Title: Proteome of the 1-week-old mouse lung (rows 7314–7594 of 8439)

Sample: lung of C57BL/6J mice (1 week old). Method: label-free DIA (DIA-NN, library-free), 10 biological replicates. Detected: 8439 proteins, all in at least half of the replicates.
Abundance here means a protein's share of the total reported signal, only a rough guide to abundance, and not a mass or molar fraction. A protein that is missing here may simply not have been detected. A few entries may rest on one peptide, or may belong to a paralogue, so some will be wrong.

7314. Dusp14, Dual specificity protein phosphatase 14 [Q9JLY7] — 3.8 ppm, found in 8 of 10
7315. Wdr73, Integrator complex assembly factor WDR73 [Q9CWR1] — 3.8 ppm
7316. Fsaf1, 40S small subunit processome assembly factor 1 [Q8CIL4] — 3.8 ppm
7317. Taf10, Transcription initiation factor TFIID subunit 10 [Q8K0H5] — 3.8 ppm
7318. Scyl3, Protein-associating with the carboxyl-terminal domain of ezrin [Q9DBQ7] — 3.8 ppm
7319. Trpm4, Transient receptor potential cation channel subfamily M member 4 [Q7TN37] — 3.8 ppm
7320. Tenm4, Teneurin-4 [Q3UHK6] — 3.8 ppm
7321. Coq10a, Coenzyme Q10A [E9Q3H6] — 3.8 ppm, found in 7 of 10
7322. Gatad1, GATA zinc finger domain-containing protein 1 [Q920S3] — 3.8 ppm
7323. Galnt3, Polypeptide N-acetylgalactosaminyltransferase 3 [P70419] — 3.8 ppm
7324. Cep250, Centrosome-associated protein CEP250 [Q60952] — 3.8 ppm
7325. Snx13, Sorting nexin-13 [Q6PHS6] — 3.8 ppm
7326. Myo7b, Unconventional myosin-VIIb [Q99MZ6] — 3.8 ppm, found in 5 of 10
7327. Nod1, Nucleotide-binding oligomerization domain-containing protein 1 [Q8BHB0] — 3.8 ppm, found in 9 of 10
7328. Poc5, Centrosomal protein POC5 [Q9DBS8] — 3.8 ppm
7329. Bcl2l2, Bcl-2-like protein 2 [P70345] — 3.8 ppm
7330. Krit1, Krev interaction trapped protein 1 [Q6S5J6] — 3.8 ppm
7331. Slc30a6, Zinc transporter 6 [Q8BJM5] — 3.7 ppm, found in 7 of 10
7332. Slc25a23, Mitochondrial adenyl nucleotide antiporter SLC25A23 [Q6GQS1] — 3.7 ppm
7333. Kdm5a, Lysine-specific demethylase 5A [Q3UXZ9] — 3.7 ppm
7334. Shroom4, Protein Shroom4 [Q1W617] — 3.7 ppm
7335. Itprip, Inositol 1,4,5-trisphosphate receptor-interacting protein [Q3TNL8] — 3.7 ppm
7336. Ranbp6, Ran-binding protein 6 [Q8BIV3] — 3.7 ppm
7337. Eeig1, Early estrogen-induced gene 1 protein [Q78T81] — 3.7 ppm, found in 8 of 10
7338. Them4, Acyl-coenzyme A thioesterase THEM4 [Q3UUI3] — 3.7 ppm
7339. Cln8, Protein CLN8 [Q9QUK3] — 3.7 ppm, found in 9 of 10
7340. Rbl2, Retinoblastoma-like protein 2 [Q64700] — 3.7 ppm
7341. Ghdc, GH3 domain-containing protein [Q99J23] — 3.7 ppm
7342. Nek3, Serine/threonine-protein kinase Nek3 [Q9R0A5] — 3.7 ppm
7343. Fes, Tyrosine-protein kinase Fes/Fps [P16879] — 3.7 ppm
7344. Usp28, Ubiquitin carboxyl-terminal hydrolase 28 [Q5I043] — 3.7 ppm
7345. Aar2, Protein AAR2 homolog [Q9D2V5] — 3.7 ppm
7346. Pop7, Ribonuclease P protein subunit p20 [Q9DCH2] — 3.7 ppm, found in 9 of 10
7347. Als2, Alsin [Q920R0] — 3.7 ppm
7348. Trex1, Three-prime repair exonuclease 1 [Q91XB0] — 3.7 ppm
7349. Gm50478, Predicted gene, 50478 [A0A494BB10] — 3.7 ppm, found in 9 of 10
7350. Whr1, Winged helix repair factor 1 [Q9JHN8] — 3.7 ppm
7351. Hhip, Hedgehog-interacting protein [Q7TN16] — 3.7 ppm
7352. Il33, Interleukin-33 [Q8BVZ5] — 3.7 ppm
7353. Pdcd2l, Programmed cell death protein 2-like [Q8C5N5] — 3.7 ppm, found in 8 of 10
7354. Ostm1, Osteopetrosis-associated transmembrane protein 1 [Q8BGT0] — 3.7 ppm, found in 8 of 10
7355. Sema4b, Semaphorin-4B [Q62179] — 3.7 ppm
7356. Ly6d, Lymphocyte antigen 6D [P35459] — 3.7 ppm
7357. Nt5dc1, 5'-nucleotidase domain-containing protein 1 [Q8C5P5] — 3.7 ppm, found in 7 of 10
7358. Fbxl8, F-box/LRR-repeat protein 8 [Q8CIG9] — 3.7 ppm
7359. Cyth2, Cytohesin-2 [P63034] — 3.7 ppm
7360. Ddx54, ATP-dependent RNA helicase DDX54 [Q8K4L0] — 3.7 ppm
7361. Mthfr, Methylenetetrahydrofolate reductase (NADPH) [Q9WU20] — 3.7 ppm
7362. Spn, Leukosialin [P15702] — 3.7 ppm
7363. Ankrd50, Ankyrin repeat domain 50 [A6H6J9] — 3.7 ppm
7364. Mrps18c, Small ribosomal subunit protein bS18m [Q8R2L5] — 3.7 ppm
7365. Slco4c1, Solute carrier organic anion transporter family member 4C1 [Q8BGD4] — 3.7 ppm
7366. Lrrk1, Leucine-rich repeat serine/threonine-protein kinase 1 [Q3UHC2] — 3.6 ppm
7367. Qrsl1, Glutamyl-tRNA(Gln) amidotransferase subunit A, mitochondrial [Q9CZN8] — 3.6 ppm
7368. Nfatc4, Nuclear factor of activated T-cells, cytoplasmic 4 [Q8K120] — 3.6 ppm
7369. Nfat5, Nuclear factor of activated T-cells 5 [Q9WV30] — 3.6 ppm
7370. Med24, Mediator of RNA polymerase II transcription subunit 24 [Q99K74] — 3.6 ppm
7371. Zfp36l2, mRNA decay activator protein ZFP36L2 [P23949] — 3.6 ppm
7372. Dlgap5, Disks large-associated protein 5 [Q8K4R9] — 3.6 ppm, found in 9 of 10
7373. Cracr2a, EF-hand calcium-binding domain-containing protein 4B [Q3UP38] — 3.6 ppm
7374. Rxrb, Retinoic acid receptor RXR-beta [P28704] — 3.6 ppm
7375. Mief1, Mitochondrial dynamics protein MID51 [Q8BGV8] — 3.6 ppm, found in 9 of 10
7376. Sdhaf1, Succinate dehydrogenase assembly factor 1, mitochondrial [Q3U276] — 3.6 ppm
7377. Rasgrf2, Ras-specific guanine nucleotide-releasing factor 2 [P70392] — 3.6 ppm
7378. Alg8, Dolichyl pyrophosphate Glc1Man9GlcNAc2 alpha-1,3-glucosyltransferase [Q6P8H8] — 3.6 ppm
7379. Gas2l1, GAS2-like protein 1 [Q8JZP9] — 3.6 ppm
7380. Tor2a, Torsin-2A [Q8R1J9] — 3.6 ppm
7381. Mvb12b, Multivesicular body subunit 12B [Q6KAU4] — 3.6 ppm
7382. Gpr173, Probable G-protein coupled receptor 173 [Q6PI62] — 3.6 ppm, found in 6 of 10
7383. Atg101, Autophagy-related protein 101 [Q9D8Z6] — 3.6 ppm
7384. Lix1l, LIX1-like protein [Q8BQ89] — 3.6 ppm
7385. Smyd3, Histone-lysine N-methyltransferase SMYD3 [Q9CWR2] — 3.6 ppm
7386. Sytl2, Synaptotagmin-like protein 2 [Q99N50] — 3.6 ppm
7387. Phf11, PHD finger protein 11 [A6H5X4] — 3.6 ppm, found in 9 of 10
7388. Cib1, Calcium and integrin-binding protein 1 [Q9Z0F4] — 3.6 ppm
7389. Acd, Adrenocortical dysplasia protein [Q5EE38] — 3.6 ppm
7390. Pnpla2, Patatin-like phospholipase domain-containing protein 2 [Q8BJ56] — 3.6 ppm, found in 5 of 10
7391. Zyg11b, Protein zyg-11 homolog B [Q3UFS0] — 3.6 ppm
7392. Slc7a7, Y+L amino acid transporter 1 [Q9Z1K8] — 3.6 ppm, found in 9 of 10
7393. Zfyve27, Protrudin [Q3TXX3] — 3.6 ppm
7394. Fzd4, Frizzled-4 [Q61088] — 3.6 ppm, found in 6 of 10
7395. Tmed8, Protein TMED8 [Q3UHI4] — 3.6 ppm, found in 6 of 10
7396. Slc25a42, Mitochondrial coenzyme A transporter SLC25A42 [Q8R0Y8] — 3.6 ppm
7397. Phospho2, Pyridoxal phosphate phosphatase PHOSPHO2 [Q9D9M5] — 3.6 ppm
7398. Plekho1, Pleckstrin homology domain-containing family O member 1 [Q9JIY0] — 3.6 ppm
7399. Cnot4, CCR4-NOT transcription complex subunit 4 [Q8BT14] — 3.6 ppm
7400. Fam221a, Protein FAM221A [Q8C790] — 3.6 ppm
7401. Atg12, Ubiquitin-like protein ATG12 [Q9CQY1] — 3.6 ppm, found in 7 of 10
7402. Tmem233, Transmembrane protein 233 [D3Z1U7] — 3.6 ppm, found in 8 of 10
7403. Efhc1, EF-hand domain-containing protein 1 [Q9D9T8] — 3.6 ppm
7404. Slc35e1, Solute carrier family 35 member E1 [Q8CD26] — 3.6 ppm
7405. Sdk1, Protein sidekick-1 [Q3UH53] — 3.6 ppm
7406. Adcy2, Adenylate cyclase type 2 [Q80TL1] — 3.6 ppm
7407. Pla2g6, 85/88 kDa calcium-independent phospholipase A2 [P97819] — 3.6 ppm
7408. Tsen54, tRNA-splicing endonuclease subunit Sen54 [Q8C2A2] — 3.6 ppm
7409. Snx19, Sorting nexin-19 [Q6P4T1] — 3.6 ppm
7410. Mertk, Tyrosine-protein kinase Mer [Q60805] — 3.6 ppm, found in 9 of 10
7411. Tmem129, E3 ubiquitin-protein ligase TM129 [Q8K304] — 3.6 ppm
7412. Dcaf6, DDB1- and CUL4-associated factor 6 [Q9DC22] — 3.5 ppm
7413. B1ARW8, Uncharacterized protein C1orf122 homolog — 3.5 ppm, found in 5 of 10
7414. Borcs6, BLOC-1-related complex subunit 6 [Q9D6W8] — 3.5 ppm
7415. Gnl3l, Guanine nucleotide-binding protein-like 3-like protein [Q6PGG6] — 3.5 ppm, found in 6 of 10
7416. Ccdc80, Coiled-coil domain-containing protein 80 [Q8R2G6] — 3.5 ppm, found in 8 of 10
7417. Znf787, Zinc finger protein 787 [Q8BIF9] — 3.5 ppm
7418. Scnm1, Sodium channel modifier 1 [Q8K136] — 3.5 ppm
7419. Cdc42se2, CDC42 small effector protein 2 [Q8BGH7] — 3.5 ppm
7420. Taf1, Transcription initiation factor TFIID subunit 1 [Q80UV9] — 3.5 ppm
7421. Plcxd3, PI-PLC X domain-containing protein 3 [Q8BLJ3] — 3.5 ppm, found in 9 of 10
7422. Nr2c2ap, Nuclear receptor 2C2-associated protein [Q3TV70] — 3.5 ppm
7423. Ophn1, Oligophrenin-1 [Q99J31] — 3.5 ppm
7424. Cavin4, Caveolae-associated protein 4 [A2AMM0] — 3.5 ppm, found in 7 of 10
7425. Lmo4, LIM domain transcription factor LMO4 [P61969] — 3.5 ppm
7426. Xaf1, XIAP-associated factor 1 [Q5NBU8] — 3.5 ppm
7427. Thnsl1, Threonine synthase-like 1 [Q8BH55] — 3.5 ppm
7428. Slc17a5, Sialin [Q8BN82] — 3.5 ppm
7429. Gnaz, Guanine nucleotide-binding protein G(z) subunit alpha [O70443] — 3.5 ppm
7430. Tead1, Transcriptional enhancer factor TEF-1 [P30051] — 3.5 ppm
7431. H2-T24, Histocompatibility 2, T region locus 24 [F8VQG4] — 3.5 ppm, found in 6 of 10
7432. Pik3r2, Phosphatidylinositol 3-kinase regulatory subunit beta [O08908] — 3.5 ppm, found in 9 of 10
7433. Spice1, Spindle and centriole-associated protein 1 [Q8C804] — 3.5 ppm
7434. N4bp3, NEDD4-binding protein 3 [Q8C7U1] — 3.5 ppm
7435. Pm20d1, N-fatty-acyl-amino acid synthase/hydrolase PM20D1 [Q8C165] — 3.5 ppm, found in 8 of 10
7436. Cenpp, Centromere protein P [Q9CZ92] — 3.5 ppm
7437. Mknk1, MAP kinase-interacting serine/threonine-protein kinase 1 [O08605] — 3.5 ppm
7438. Pde4dip, Myomegalin [Q80YT7] — 3.5 ppm
7439. Ammecr1l, AMMECR1-like protein [Q8JZZ6] — 3.5 ppm
7440. Galnt17, Polypeptide N-acetylgalactosaminyltransferase 17 [Q7TT15] — 3.5 ppm, found in 9 of 10
7441. Tasor, Protein TASOR [Q69ZR9] — 3.5 ppm
7442. Sema5a, Semaphorin-5A [Q62217] — 3.5 ppm, found in 9 of 10
7443. Cd300lg, CMRF35-like molecule 9 [Q1ERP8] — 3.5 ppm
7444. Iqsec2, IQ motif and SEC7 domain-containing protein 2 [Q5DU25] — 3.5 ppm
7445. Haghl, Hydroxyacylglutathione hydrolase-like protein [Q9DB32] — 3.5 ppm, found in 9 of 10
7446. Mapkap1, Target of rapamycin complex 2 subunit MAPKAP1 [Q8BKH7] — 3.5 ppm
7447. Qser1, Glutamine and serine-rich protein 1 [A0A338P6K9] — 3.5 ppm
7448. Myo19, Unconventional myosin-XIX [Q5SV80] — 3.5 ppm, found in 9 of 10
7449. Med29, Mediator of RNA polymerase II transcription subunit 29 [Q9DB91] — 3.5 ppm, found in 9 of 10
7450. Lrrc14, Leucine-rich repeat-containing protein 14 [Q8VC16] — 3.5 ppm
7451. 9330159F19Rik, RIKEN cDNA 9330159F19 gene [D3Z623] — 3.5 ppm
7452. Ppp4r4, Serine/threonine-protein phosphatase 4 regulatory subunit 4 [Q8C0Y0] — 3.5 ppm
7453. Rit1, GTP-binding protein Rit1 [P70426] — 3.5 ppm
7454. Igkv4-63, Immunoglobulin kappa variable 4-63 [A0A075B5M1] — 3.5 ppm, found in 8 of 10
7455. Dgkd, Diacylglycerol kinase delta [E9PUQ8] — 3.5 ppm
7456. Rad51ap1, RAD51-associated protein 1 [Q8C551] — 3.5 ppm
7457. Gemin8, Gem-associated protein 8 [Q8BHE1] — 3.5 ppm
7458. Reep1, Receptor expression-enhancing protein 1 [Q8BGH4] — 3.5 ppm
7459. Abraxas1, BRCA1-A complex subunit Abraxas 1 [Q8BPZ8] — 3.5 ppm
7460. Kbtbd4, Kelch repeat and BTB domain-containing protein 4 [Q8R179] — 3.4 ppm, found in 7 of 10
7461. H2-DMa, Class II histocompatibility antigen, M alpha chain [P28078] — 3.4 ppm, found in 5 of 10
7462. Dnajc21, DnaJ homolog subfamily C member 21 [E9Q8D0] — 3.4 ppm
7463. Slc6a2, Sodium-dependent noradrenaline transporter [O55192] — 3.4 ppm
7464. Rab19, Ras-related protein Rab-19 [P35294] — 3.4 ppm
7465. Ighv1-62-2, Immunoglobulin heavy variable 1-62-2 [A0A075B680] — 3.4 ppm
7466. Cdc34, Ubiquitin-conjugating enzyme E2 R1 [Q8CFI2] — 3.4 ppm, found in 7 of 10
7467. Bcl7a, B-cell CLL/lymphoma 7 protein family member A [Q9CXE2] — 3.4 ppm, found in 6 of 10
7468. Nsmaf, Protein FAN [O35242] — 3.4 ppm
7469. Lsm5, U6 snRNA-associated Sm-like protein LSm5 [P62322] — 3.4 ppm
7470. Bmp3, Bone morphogenetic protein 3 [Q8BHE5] — 3.4 ppm
7471. Arsg, Arylsulfatase G [Q3TYD4] — 3.4 ppm
7472. Cacnb2, Voltage-dependent L-type calcium channel subunit beta-2 [Q8CC27] — 3.4 ppm
7473. Trpm7, Transient receptor potential cation channel subfamily M member 7 [Q923J1] — 3.4 ppm
7474. Fhip1a, FHF complex subunit HOOK-interacting protein 1A [Q505K2] — 3.4 ppm
7475. Acsm1, Acyl-coenzyme A synthetase ACSM1, mitochondrial [Q91VA0] — 3.4 ppm
7476. Uxs1, UDP-glucuronic acid decarboxylase 1 [Q91XL3] — 3.4 ppm
7477. Ddx24, ATP-dependent RNA helicase DDX24 [Q9ESV0] — 3.4 ppm
7478. B3galt6, Beta-1,3-galactosyltransferase 6 [Q91Z92] — 3.4 ppm
7479. Ccrl2, C-C chemokine receptor-like 2 [O35457] — 3.4 ppm
7480. Itgad, Integrin alpha-D [Q3V0T4] — 3.4 ppm, found in 5 of 10
7481. Rapgef3, Rap guanine nucleotide exchange factor 3 [Q8VCC8] — 3.4 ppm
7482. Tmem231, Transmembrane protein 231 [Q3U284] — 3.4 ppm
7483. Rap1gap2, Rap1 GTPase-activating protein 2 [Q5SVL6] — 3.4 ppm, found in 8 of 10
7484. Hk3, Hexokinase-3 [Q3TRM8] — 3.4 ppm
7485. Dcun1d3, DCN1-like protein 3 [Q8K0V2] — 3.4 ppm, found in 8 of 10
7486. Ccnd1, G1/S-specific cyclin-D1 [P25322] — 3.4 ppm
7487. Nol10, Nucleolar protein 10 [Q5RJG1] — 3.4 ppm
7488. Inpp4b, Type II inositol 3,4-bisphosphate 4-phosphatase [Q6P1Y8] — 3.4 ppm
7489. Islr2, Immunoglobulin superfamily containing leucine-rich repeat protein 2 [Q5RKR3] — 3.4 ppm
7490. Polr1b, DNA-directed RNA polymerase I subunit RPA2 [P70700] — 3.4 ppm
7491. Micall2, MICAL-like protein 2 [Q3TN34] — 3.4 ppm
7492. Tcp11l1, T-complex protein 11-like protein 1 [Q8BTG3] — 3.4 ppm
7493. Cd99l2, CD99 antigen-like protein 2 [Q8BIF0] — 3.4 ppm, found in 9 of 10
7494. Lrch2, Leucine-rich repeat and calponin homology domain-containing protein 2 [Q3UMG5] — 3.4 ppm
7495. Phrf1, PHD and RING finger domain-containing protein 1 [A6H619] — 3.4 ppm, found in 9 of 10
7496. Nfam1, NFAT activation molecule 1 [Q8R4V1] — 3.4 ppm
7497. Znf800, Zinc finger protein 800 [Q0VEE6] — 3.4 ppm
7498. Tnfsf10, Tumor necrosis factor ligand superfamily member 10 [P50592] — 3.3 ppm
7499. Sh3gl2, Endophilin-A1 [Q62420] — 3.3 ppm, found in 6 of 10
7500. Lin54, Protein lin-54 homolog [Q571G4] — 3.3 ppm, found in 9 of 10
7501. Prrg3, Transmembrane gamma-carboxyglutamic acid protein 3 [Q6PAQ9] — 3.3 ppm
7502. N4bp2, NEDD4-binding protein 2 [F8VQG7] — 3.3 ppm
7503. Mid2, Probable E3 ubiquitin-protein ligase MID2 [Q9QUS6] — 3.3 ppm
7504. Smyd2, N-lysine methyltransferase SMYD2 [Q8R5A0] — 3.3 ppm
7505. Usp32, Ubiquitin carboxyl-terminal hydrolase 32 [F8VPZ3] — 3.3 ppm
7506. Def6, Differentially expressed in FDCP 6 [Q8C2K1] — 3.3 ppm, found in 7 of 10
7507. Scn1b, Sodium channel regulatory subunit beta-1 [P97952] — 3.3 ppm, found in 5 of 10
7508. Smg7, Nonsense-mediated mRNA decay factor SMG7 [Q5RJH6] — 3.3 ppm, found in 9 of 10
7509. Ift46, Intraflagellar transport protein 46 homolog [Q9DB07] — 3.3 ppm
7510. Armcx1, Armadillo repeat-containing X-linked protein 1 [Q9CX83] — 3.3 ppm
7511. Hbz, Hemoglobin subunit zeta [P06467] — 3.3 ppm, found in 9 of 10
7512. Vegfd, Vascular endothelial growth factor D [P97946] — 3.3 ppm
7513. Dhrsx, Polyprenol dehydrogenase [Q8VBZ0] — 3.3 ppm
7514. Apc2, Adenomatous polyposis coli protein 2 [Q9Z1K7] — 3.3 ppm, found in 8 of 10
7515. Sim1, Single-minded homolog 1 [Q61045] — 3.3 ppm, found in 8 of 10
7516. Rab28, Ras-related protein Rab-28 [Q99KL7] — 3.3 ppm
7517. Frmd4b, FERM domain-containing protein 4B [Q920B0] — 3.3 ppm
7518. Ighv2-5, Immunoglobulin heavy variable 2-5 [A0A075B5Q3] — 3.3 ppm
7519. Tex2, Testis-expressed protein 2 [Q6ZPJ0] — 3.3 ppm
7520. Cdh6, Cadherin-6 [P97326] — 3.3 ppm, found in 8 of 10
7521. Cdkl5, Cyclin-dependent kinase-like 5 [Q3UTQ8] — 3.3 ppm
7522. Ccpg1, Cell cycle progression protein 1 [Q640L3] — 3.3 ppm, found in 6 of 10
7523. Mrps6, Small ribosomal subunit protein bS6m [P58064] — 3.3 ppm, found in 7 of 10
7524. Klhl20, Kelch-like protein 20 [Q8VCK5] — 3.3 ppm
7525. Tyk2, Non-receptor tyrosine-protein kinase TYK2 [Q9R117] — 3.3 ppm
7526. Yju2, Splicing factor YJU2 [Q9D6J3] — 3.3 ppm
7527. Arid5b, AT-rich interactive domain-containing protein 5B [Q8BM75] — 3.3 ppm
7528. Kdm1b, Lysine-specific histone demethylase 1B [Q8CIG3] — 3.3 ppm
7529. Rasa2, Ras GTPase-activating protein 2 [P58069] — 3.3 ppm
7530. Bicral, BRD4-interacting chromatin-remodeling complex-associated protein-like [Q8CHH5] — 3.3 ppm, found in 9 of 10
7531. Sh3bp5l, SH3 domain-binding protein 5-like [Q99LH9] — 3.3 ppm
7532. Cass4, Cas scaffolding protein family member 4 [Q08EC4] — 3.2 ppm, found in 9 of 10
7533. Med21, Mediator of RNA polymerase II transcription subunit 21 [Q9CQ39] — 3.2 ppm
7534. Ift88, Intraflagellar transport protein 88 homolog [Q61371] — 3.2 ppm, found in 9 of 10
7535. Foxj3, Forkhead box protein J3 [Q8BUR3] — 3.2 ppm
7536. Cdip1, Cell death-inducing p53-target protein 1 [Q9DB75] — 3.2 ppm, found in 6 of 10
7537. Tbc1d7, TBC1 domain family member 7 [Q9D0K0] — 3.2 ppm, found in 9 of 10
7538. Gtf2h1, General transcription factor IIH subunit 1 [Q9DBA9] — 3.2 ppm
7539. Chrac1, Chromatin accessibility complex protein 1 [Q9JKP8] — 3.2 ppm
7540. Lpxn, Leupaxin [Q99N69] — 3.2 ppm, found in 6 of 10
7541. Ttc27, Tetratricopeptide repeat protein 27 [Q8CD92] — 3.2 ppm
7542. 4930544G11Rik, RIKEN cDNA 4930544G11 gene [Q9CR99] — 3.2 ppm, found in 9 of 10
7543. Stard8, StAR-related lipid transfer protein 8 [Q8K031] — 3.2 ppm, found in 9 of 10
7544. Rpusd2, Pseudouridylate synthase RPUSD2 [Q149F1] — 3.2 ppm
7545. Cbx8, Chromobox protein homolog 8 [Q9QXV1] — 3.2 ppm
7546. Tcea3, Transcription elongation factor A protein 3 [P23881] — 3.2 ppm
7547. Vps13d, Vacuolar protein sorting 13D [B1ART2] — 3.2 ppm
7548. Irf5, Interferon regulatory factor 5 [P56477] — 3.2 ppm, found in 7 of 10
7549. Msantd2, Myb/SANT-like DNA-binding domain-containing protein 2 [Q6NZR2] — 3.2 ppm
7550. Mphosph8, M-phase phosphoprotein 8 [Q3TYA6] — 3.2 ppm
7551. Dpcd, Protein DPCD [Q8BPA8] — 3.2 ppm
7552. Smad5, Mothers against decapentaplegic homolog 5 [P97454] — 3.2 ppm, found in 5 of 10
7553. Nbeal2, Neurobeachin-like protein 2 [Q6ZQA0] — 3.2 ppm
7554. D2hgdh, D-2-hydroxyglutarate dehydrogenase, mitochondrial [Q8CIM3] — 3.2 ppm, found in 5 of 10
7555. Selenok, Selenoprotein K [Q9JLJ1] — 3.2 ppm, found in 5 of 10
7556. Nectin4, Nectin-4 [Q8R007] — 3.2 ppm, found in 6 of 10
7557. Kctd15, BTB/POZ domain-containing protein KCTD15 [Q8K0E1] — 3.2 ppm
7558. Gp5, Platelet glycoprotein V [O08742] — 3.2 ppm, found in 8 of 10
7559. Pde9a, High affinity cGMP-specific 3',5'-cyclic phosphodiesterase 9A [O70628] — 3.2 ppm
7560. Tsc1, Hamartin [Q9EP53] — 3.2 ppm
7561. Pgap3, GPI-specific phospholipase A2-like PGAP3 [A2A559] — 3.2 ppm
7562. Patl1, Protein PAT1 homolog 1 [Q3TC46] — 3.1 ppm
7563. Nme4, Nucleoside diphosphate kinase, mitochondrial [Q9WV84] — 3.1 ppm
7564. Prrx1, Paired mesoderm homeobox protein 1 [P63013] — 3.1 ppm
7565. Cep97, Centrosomal protein of 97 kDa [Q9CZ62] — 3.1 ppm
7566. Tcf4, Transcription factor 4 [Q60722] — 3.1 ppm
7567. Als2cl, ALS2 C-terminal-like protein [Q60I26] — 3.1 ppm, found in 8 of 10
7568. Aqp4, Aquaporin-4 [P55088] — 3.1 ppm, found in 8 of 10
7569. Rgs14, Regulator of G-protein signaling 14 [P97492] — 3.1 ppm, found in 8 of 10
7570. Ap5z1, AP-5 complex subunit zeta-1 [Q3U829] — 3.1 ppm
7571. Pias4, E3 SUMO-protein ligase PIAS4 [Q9JM05] — 3.1 ppm
7572. Ift70b, Intraflagellar transport protein 70B [Q9CY00] — 3.1 ppm
7573. Otub2, Ubiquitin thioesterase OTUB2 [Q9CQX0] — 3.1 ppm
7574. Fam120b, Constitutive coactivator of peroxisome proliferator-activated receptor gamma [Q6RI63] — 3.1 ppm, found in 9 of 10
7575. Jak2, Tyrosine-protein kinase JAK2 [Q62120] — 3.1 ppm
7576. Tbrg1, Transforming growth factor beta regulator 1 [Q3UB74] — 3.1 ppm, found in 9 of 10
7577. Sdhaf2, Succinate dehydrogenase assembly factor 2, mitochondrial [Q8C6I2] — 3.1 ppm, found in 6 of 10
7578. Ncoa7, Nuclear receptor coactivator 7 [Q6DFV7] — 3.1 ppm
7579. Dhx34, Probable ATP-dependent RNA helicase DHX34 [Q9DBV3] — 3.1 ppm
7580. Arl14ep, ARL14 effector protein [Q8BIX3] — 3.1 ppm, found in 8 of 10
7581. Rapgef5, Rap guanine nucleotide exchange factor 5 [Q8C0Q9] — 3.1 ppm
7582. Tpsb2, Tryptase beta-2 [P21845] — 3.1 ppm
7583. Uimc1, BRCA1-A complex subunit RAP80 [Q5U5Q9] — 3.1 ppm
7584. Ankrd13c, Ankyrin repeat domain-containing protein 13C [Q3UX43] — 3.1 ppm
7585. Cyp4f16, Cytochrome P450 CYP4F16 [Q99N17] — 3.1 ppm
7586. Ift20, Intraflagellar transport protein 20 homolog [Q61025] — 3.1 ppm
7587. Ssh1, Protein phosphatase Slingshot homolog 1 [Q76I79] — 3.1 ppm
7588. Gfod1, Glucose-fructose oxidoreductase domain-containing protein 1 [Q3UHD2] — 3.1 ppm
7589. Tmem68, DGAT1/2-independent enzyme synthesizing storage lipids [Q9D850] — 3.1 ppm
7590. Tent4b, Terminal nucleotidyltransferase 4B [Q68ED3] — 3.1 ppm
7591. Dolpp1, Dolichyldiphosphatase 1 [Q9JMF7] — 3.1 ppm
7592. P33monox, Putative monooxygenase p33MONOX [Q9DBN4] — 3.1 ppm
7593. Smim11, Small integral membrane protein 11 [Q99J19] — 3.1 ppm
7594. Arhgap4, Rho GTPase-activating protein 4 [B1AUY3] — 3.1 ppm